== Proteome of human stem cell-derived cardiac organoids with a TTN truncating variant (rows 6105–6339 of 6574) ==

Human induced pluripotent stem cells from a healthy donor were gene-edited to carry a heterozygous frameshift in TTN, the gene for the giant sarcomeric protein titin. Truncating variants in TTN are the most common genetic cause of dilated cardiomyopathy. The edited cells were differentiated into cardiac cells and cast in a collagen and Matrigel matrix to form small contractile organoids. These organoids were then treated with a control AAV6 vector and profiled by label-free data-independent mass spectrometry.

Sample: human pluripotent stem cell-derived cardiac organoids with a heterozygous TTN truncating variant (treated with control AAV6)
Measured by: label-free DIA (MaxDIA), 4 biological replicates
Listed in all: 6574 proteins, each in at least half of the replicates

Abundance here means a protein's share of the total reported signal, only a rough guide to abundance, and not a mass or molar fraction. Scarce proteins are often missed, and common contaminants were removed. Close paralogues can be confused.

SYTL5 (Synaptotagmin-like protein 5): 1.7 ppm; SLC38A7 (Sodium-coupled neutral amino acid transporter 7): 1.7 ppm; FAM83B (Protein FAM83B): 1.7 ppm; ORMDL3 (ORM1-like protein 3): 1.7 ppm; SPRYD3 (SPRY domain-containing protein 3): 1.7 ppm; DMKN (Dermokine): 1.7 ppm; ATG101 (Autophagy-related protein 101): 1.7 ppm; SRPK3 (SRSF protein kinase 3): 1.7 ppm; CD320 (CD320 antigen): 1.6 ppm; ITPR2 (Inositol 1,4,5-trisphosphate-gated calcium channel ITPR2): 1.6 ppm.
OSBP2 (Oxysterol-binding protein 2): 1.6 ppm, found in 3 of 4; SLC15A1 (Solute carrier family 15 member 1): 1.6 ppm, found in 2 of 4; ST6GAL1 (Beta-galactoside alpha-2,6-sialyltransferase 1): 1.6 ppm; CDKN2AIPNL (CDKN2AIP N-terminal-like protein): 1.6 ppm; ARL5A (ADP-ribosylation factor-like protein 5A): 1.6 ppm; CCDC8 (Coiled-coil domain-containing protein 8): 1.6 ppm; MTHFSD (Methenyltetrahydrofolate synthase domain-containing protein): 1.6 ppm; TEAD1 (Transcriptional enhancer factor TEF-1): 1.6 ppm; MTMR3 (Phosphatidylinositol-3,5-bisphosphate 3-phosphatase MTMR3): 1.6 ppm; KDM4B (Lysine-specific demethylase 4B): 1.6 ppm.
POP5 (Ribonuclease P/MRP protein subunit POP5): 1.6 ppm; DXO (Decapping and exoribonuclease protein): 1.6 ppm; RNF167 (E3 ubiquitin-protein ligase RNF167): 1.6 ppm; ZNF740 (Zinc finger protein 740): 1.6 ppm; EPS8 (Epidermal growth factor receptor kinase substrate 8): 1.6 ppm; ANO10 (Anoctamin-10): 1.6 ppm; SSH2 (Protein phosphatase Slingshot homolog 2): 1.6 ppm; BMP10 (Bone morphogenetic protein 10): 1.6 ppm; MICU2 (Calcium uptake protein 2, mitochondrial): 1.6 ppm; TMEM147 (BOS complex subunit TMEM147): 1.6 ppm.
IFT172 (Intraflagellar transport protein 172 homolog): 1.6 ppm; GPRASP2 (G-protein coupled receptor-associated sorting protein 2): 1.6 ppm; DROSHA (Ribonuclease 3): 1.6 ppm; PABIR1 (PPP2R1A-PPP2R2A-interacting phosphatase regulator 1): 1.6 ppm; HEATR5A (HEAT repeat-containing protein 5A): 1.6 ppm; TTC4 (Tetratricopeptide repeat protein 4): 1.6 ppm; CFB (Complement factor B): 1.6 ppm; NAB1 (NGFI-A-binding protein 1): 1.6 ppm; SYNJ2 (Synaptojanin-2): 1.5 ppm; GEMIN7 (Gem-associated protein 7): 1.5 ppm.
UVRAG (UV radiation resistance-associated gene protein): 1.5 ppm; TAB3 (TGF-beta-activated kinase 1 and MAP3K7-binding protein 3): 1.5 ppm; LAD1 (Ladinin-1): 1.5 ppm; CCDC167 (Coiled-coil domain-containing protein 167): 1.5 ppm; ASPM (Abnormal spindle-like microcephaly-associated protein): 1.5 ppm; SAT2 (Thialysine N-epsilon-acetyltransferase): 1.5 ppm; SLC16A3 (Monocarboxylate transporter 4): 1.5 ppm; SLC67A1 (Solute carrier family 67 member A1): 1.5 ppm, found in 3 of 4; PLPP1 (Phospholipid phosphatase 1): 1.5 ppm; LRCH4 (Leucine-rich repeat and calponin homology domain-containing protein 4): 1.5 ppm.
NLGN1 (Neuroligin-1): 1.5 ppm, found in 3 of 4; KLK10 (Kallikrein-10): 1.5 ppm; ANKH (Mineralization regulator ANKH): 1.5 ppm; ATAD3B (ATPase family AAA domain-containing protein 3B): 1.5 ppm; PPP1R9A (Neurabin-1): 1.5 ppm; DGKH (Diacylglycerol kinase eta): 1.5 ppm; DUSP9/DUSP6/DUSP7 (Dual specificity protein phosphatase 9): 1.5 ppm; SYPL2 (Synaptophysin-like protein 2): 1.5 ppm; XPO6 (Exportin-6): 1.5 ppm; PUS3 (tRNA pseudouridine(38/39) synthase): 1.5 ppm.
FBXO45 (F-box/SPRY domain-containing protein 1): 1.5 ppm; SUMF1 (Formylglycine-generating enzyme): 1.5 ppm; RSRC2 (Arginine/serine-rich coiled-coil protein 2): 1.5 ppm; DEFA3/DEFA1 (Neutrophil defensin 3): 1.5 ppm, found in 3 of 4; PHF14 (PHD finger protein 14): 1.5 ppm; NCALD (Neurocalcin-delta): 1.5 ppm; RNF220 (E3 ubiquitin-protein ligase RNF220): 1.5 ppm; ATP4A (Potassium-transporting ATPase alpha chain 1): 1.5 ppm; DEPDC5 (GATOR1 complex protein DEPDC5): 1.5 ppm; PRRX1/PRRX2 (Paired mesoderm homeobox protein 1): 1.5 ppm.
UNC119 (Protein unc-119 homolog A): 1.5 ppm; PIGO (GPI ethanolamine phosphate transferase 3, catalytic subunit): 1.4 ppm; ENDOU (Uridylate-specific endoribonuclease): 1.4 ppm, found in 3 of 4; OAF (Out at first protein homolog): 1.4 ppm; TCF4 (Transcription factor 4): 1.4 ppm, found in 3 of 4; HSF1 (Heat shock factor protein 1): 1.4 ppm; KRTDAP (Keratinocyte differentiation-associated protein): 1.4 ppm; TRABD (TraB domain-containing protein): 1.4 ppm; NCAPD3 (Condensin-2 complex subunit D3): 1.4 ppm; CYP7B1 (Cytochrome P450 7B1): 1.4 ppm.
TRPM4 (Transient receptor potential cation channel subfamily M member 4): 1.4 ppm; RGP1 (RAB6A-GEF complex partner protein 2): 1.4 ppm; DYNC1I1 (Cytoplasmic dynein 1 intermediate chain 1): 1.4 ppm; NR2C2AP (Nuclear receptor 2C2-associated protein): 1.4 ppm; LXN (Latexin): 1.4 ppm; ZNF219 (Zinc finger protein 219): 1.4 ppm, found in 2 of 4; SLC5A6 (Sodium-dependent multivitamin transporter): 1.4 ppm; HEATR5B (HEAT repeat-containing protein 5B): 1.4 ppm; CBX6 (Chromobox protein homolog 6): 1.4 ppm; TPRG1 (Tumor protein p63-regulated gene 1 protein): 1.4 ppm.
RWDD1 (RWD domain-containing protein 1): 1.4 ppm; BMP2K (BMP-2-inducible protein kinase): 1.4 ppm; RNF207 (RING finger protein 207): 1.4 ppm; PPM1L (Protein phosphatase 1L): 1.4 ppm; UPP1 (Uridine phosphorylase 1): 1.4 ppm; ZWILCH (Protein zwilch homolog): 1.4 ppm; C9orf72 (Guanine nucleotide exchange factor C9orf72): 1.4 ppm; ARB2A (Cotranscriptional regulator ARB2A): 1.4 ppm; ENTPD5 (Nucleoside diphosphate phosphatase ENTPD5): 1.4 ppm, found in 3 of 4; TRAF3 (TNF receptor-associated factor 3): 1.4 ppm.
GAS7 (Growth arrest-specific protein 7): 1.4 ppm; FAM135A (Protein FAM135A): 1.4 ppm, found in 2 of 4; CHCHD2/CHCHD2P9 (Coiled-coil-helix-coiled-coil-helix domain-containing protein 2): 1.4 ppm; SLC9A1 (Sodium/hydrogen exchanger 1): 1.4 ppm, found in 3 of 4; FEZ2 (Fasciculation and elongation protein zeta-2): 1.4 ppm; SSPN (Sarcospan): 1.4 ppm; SPATA18 (Mitochondria-eating protein): 1.4 ppm; CEP76 (Centrosomal protein of 76 kDa): 1.4 ppm; POGK (Pogo transposable element with KRAB domain): 1.4 ppm; RHOD (Rho-related GTP-binding protein RhoD): 1.4 ppm.
MCOLN3 (Mucolipin-3): 1.4 ppm; NEU2 (Sialidase-2): 1.3 ppm; HIC2 (Hypermethylated in cancer 2 protein): 1.3 ppm; IFT122 (Intraflagellar transport protein 122 homolog): 1.3 ppm; LPIN1 (Phosphatidate phosphatase LPIN1): 1.3 ppm; GJA3 (Gap junction alpha-3 protein): 1.3 ppm; PRPF18 (Pre-mRNA-splicing factor 18): 1.3 ppm; UBE2J1 (Ubiquitin-conjugating enzyme E2 J1): 1.3 ppm; TAF4 (Transcription initiation factor TFIID subunit 4): 1.3 ppm; COA5 (Cytochrome c oxidase assembly factor 5): 1.3 ppm.
AP5Z1 (AP-5 complex subunit zeta-1): 1.3 ppm; NRBF2 (Nuclear receptor-binding factor 2): 1.3 ppm, found in 3 of 4; ZNF768 (Zinc finger protein 768): 1.3 ppm; KIFC3 (Kinesin-like protein KIFC3): 1.3 ppm; AP1M2 (AP-1 complex subunit mu-2): 1.3 ppm; VRK2 (Serine/threonine-protein kinase VRK2): 1.3 ppm; DIAPH2 (Protein diaphanous homolog 2): 1.3 ppm; MTFMT (Methionyl-tRNA formyltransferase, mitochondrial): 1.3 ppm; CYGB (Cytoglobin): 1.3 ppm; PYROXD1 (Pyridine nucleotide-disulfide oxidoreductase domain-containing protein 1): 1.3 ppm.
PARP9 (Protein mono-ADP-ribosyltransferase PARP9): 1.3 ppm, found in 3 of 4; HPSE (Heparanase): 1.3 ppm; PKLR (Pyruvate kinase PKLR): 1.3 ppm; ZBTB43 (Zinc finger and BTB domain-containing protein 43): 1.3 ppm; POMK (Protein O-mannose kinase): 1.3 ppm; DDX28 (Probable ATP-dependent RNA helicase DDX28): 1.3 ppm; GPN3 (GPN-loop GTPase 3): 1.3 ppm; APBA3 (Amyloid-beta A4 precursor protein-binding family A member 3): 1.3 ppm; YIF1A (Protein YIF1A): 1.3 ppm; GTF2E2 (Transcription initiation factor IIE subunit beta): 1.3 ppm.
NCAPH2 (Condensin-2 complex subunit H2): 1.3 ppm; WDR7 (WD repeat-containing protein 7): 1.3 ppm; HACE1 (E3 ubiquitin-protein ligase HACE1): 1.3 ppm; PKD2 (Polycystin-2): 1.3 ppm; GPN2 (GPN-loop GTPase 2): 1.3 ppm; POLR3K (DNA-directed RNA polymerase III subunit RPC10): 1.2 ppm; CLIC3 (Chloride intracellular channel protein 3): 1.2 ppm; UBTD2/UBTD1 (Ubiquitin domain-containing protein 2): 1.2 ppm; TRADD (Tumor necrosis factor receptor type 1-associated DEATH domain protein): 1.2 ppm; TMEM177 (Transmembrane protein 177): 1.2 ppm.
WDTC1 (WD and tetratricopeptide repeats protein 1): 1.2 ppm; WDR54 (WD repeat-containing protein 54): 1.2 ppm; NDNF (Protein NDNF): 1.2 ppm, found in 3 of 4; PBX2 (Pre-B-cell leukemia transcription factor 2): 1.2 ppm; ZBTB14 (Zinc finger and BTB domain-containing protein 14): 1.2 ppm; ANKRD52 (Serine/threonine-protein phosphatase 6 regulatory ankyrin repeat subunit C): 1.2 ppm; PTP4A3 (Protein tyrosine phosphatase type IVA 3): 1.2 ppm; TADA1 (Transcriptional adapter 1): 1.2 ppm; ESRRG/ESRRB (Estrogen-related receptor gamma): 1.2 ppm; CREBBP (CREB-binding protein): 1.2 ppm.
QSOX2 (Sulfhydryl oxidase 2): 1.2 ppm; INTS12 (Integrator complex subunit 12): 1.2 ppm; HDAC8 (Histone deacetylase 8): 1.2 ppm; SLC25A21 (Mitochondrial 2-oxodicarboxylate carrier): 1.2 ppm; ZNF687 (Zinc finger protein 687): 1.2 ppm; REEP2 (Receptor expression-enhancing protein 2): 1.2 ppm; LCMT2 (tRNA wybutosine-synthesizing protein 4): 1.2 ppm; COCH (Cochlin): 1.2 ppm; DNTTIP2 (Deoxynucleotidyltransferase terminal-interacting protein 2): 1.2 ppm; RSBN1 (Lysine-specific demethylase 9): 1.2 ppm.
RSAD1 (Radical S-adenosyl methionine domain-containing protein 1, mitochondrial): 1.2 ppm; VARS2 (Valine--tRNA ligase, mitochondrial): 1.2 ppm; CIC (Protein capicua homolog): 1.2 ppm; NSMCE2 (E3 SUMO-protein ligase NSE2): 1.2 ppm; PGAP4 (GPI-N-acetylgalactosamine transferase PGAP4): 1.2 ppm; C6orf136 (Uncharacterized protein C6orf136): 1.2 ppm, found in 3 of 4; DUOX1 (Dual oxidase 1): 1.2 ppm; PARP2 (Poly [ADP-ribose] polymerase 2): 1.2 ppm; PAGR1 (PAXIP1-associated glutamate-rich protein 1): 1.2 ppm; FZD1 (Frizzled-1): 1.2 ppm.
F10 (Coagulation factor X): 1.2 ppm, found in 3 of 4; SUPT7L (STAGA complex 65 subunit gamma): 1.2 ppm; RABEPK (Rab9 effector protein with kelch motifs): 1.2 ppm; DTX3 (Probable E3 ubiquitin-protein ligase DTX3): 1.2 ppm; TBC1D10A (TBC1 domain family member 10A): 1.2 ppm; IL1RAP (Interleukin-1 receptor accessory protein): 1.1 ppm; ZFC3H1 (Zinc finger C3H1 domain-containing protein): 1.1 ppm; TCEAL4 (Transcription elongation factor A protein-like 4): 1.1 ppm; NOA1 (Nitric oxide-associated protein 1): 1.1 ppm; GGT3P/GGT1/GGTLC2/… (Putative glutathione hydrolase 3 proenzyme): 1.1 ppm.
TCIRG1 (V-type proton ATPase 116 kDa subunit a 3): 1.1 ppm; RASA3 (Ras GTPase-activating protein 3): 1.1 ppm; CPE (Carboxypeptidase E): 1.1 ppm; RBM33 (RNA-binding protein 33): 1.1 ppm; ALOXE3 (Hydroperoxide isomerase ALOXE3): 1.1 ppm; DTWD2 (tRNA-uridine aminocarboxypropyltransferase 2): 1.1 ppm; SDCBP2 (Syntenin-2): 1.1 ppm, found in 3 of 4; SNAP47 (Synaptosomal-associated protein 47): 1.1 ppm; KLHL7 (Kelch-like protein 7): 1.1 ppm; LNX2 (Ligand of Numb protein X 2): 1.1 ppm.
TRIM16/TRIM16L (Tripartite motif-containing protein 16): 1.1 ppm; PLEKHF2 (Pleckstrin homology domain-containing family F member 2): 1.1 ppm; URGCP (Up-regulator of cell proliferation): 1.1 ppm; FIGN (Fidgetin): 1.1 ppm; TNKS (Poly [ADP-ribose] polymerase tankyrase-1): 1.1 ppm, found in 2 of 4; CNKSR3/CNK3/IPCEF1 (Connector enhancer of kinase suppressor of ras 3): 1.1 ppm; RAPGEF6 (Rap guanine nucleotide exchange factor 6): 1.1 ppm; TSPYL5 (Testis-specific Y-encoded-like protein 5): 1.1 ppm; NOVA2 (RNA-binding protein Nova-2): 1.1 ppm, found in 2 of 4; EMC6 (ER membrane protein complex subunit 6): 1.1 ppm.
GBP2 (Guanylate-binding protein 2): 1.1 ppm; PIGU (GPI-anchor transamidase component PIGU): 1.1 ppm; LRIG2 (Leucine-rich repeats and immunoglobulin-like domains protein 2): 1.1 ppm; SDE2 (Splicing regulator SDE2): 1.1 ppm; DGKZ (Diacylglycerol kinase zeta): 1.1 ppm; RNASEH1 (Ribonuclease H1): 1.1 ppm; DGKA (Diacylglycerol kinase alpha): 1.1 ppm; STX3 (Syntaxin-3): 1.1 ppm; CAMSAP2 (Calmodulin-regulated spectrin-associated protein 2): 1 ppm; PRSS22 (Brain-specific serine protease 4): 1 ppm.
PTPN9 (Tyrosine-protein phosphatase non-receptor type 9): 1 ppm; TACC1 (Transforming acidic coiled-coil-containing protein 1): 1 ppm; ALG6 (Dolichyl pyrophosphate Man9GlcNAc2 alpha-1,3-glucosyltransferase): 1 ppm; MCM3AP (Germinal-center associated nuclear protein): 1 ppm; ST3GAL2 (CMP-N-acetylneuraminate-beta-galactosamide-alpha-2,3-sialyltransferase 2): 1 ppm; ZEB2 (Zinc finger E-box-binding homeobox 2): 1 ppm; INO80C (INO80 complex subunit C): 1 ppm; ORC2 (Origin recognition complex subunit 2): 1 ppm, found in 2 of 4; HAUS3 (HAUS augmin-like complex subunit 3): 1 ppm; EIF2D (Eukaryotic translation initiation factor 2D): 1 ppm.
SENP1 (Sentrin-specific protease 1): 1 ppm; SLU7 (Pre-mRNA-splicing factor SLU7): 1 ppm; NDOR1 (NADPH-dependent diflavin oxidoreductase 1): 1 ppm; INTS15 (Integrator complex subunit 15): 1 ppm; TSPAN14 (Tetraspanin-14): 1 ppm.